Title: Mus musculus Zfp593 Zinc finger protein 593

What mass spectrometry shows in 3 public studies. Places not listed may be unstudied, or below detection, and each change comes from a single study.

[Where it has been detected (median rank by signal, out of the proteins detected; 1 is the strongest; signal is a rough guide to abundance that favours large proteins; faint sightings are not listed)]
Hepa 1-6 cells | #2000 of 4500 (1 study)
anterior presomitic mesoderm | #3400 of 7500 (1 study)
somites | #3500 of 7500 (1 study)
posterior presomitic mesoderm | #3500 of 7400 (1 study)
ML-1 cells | #3600 of 7100 (1 study)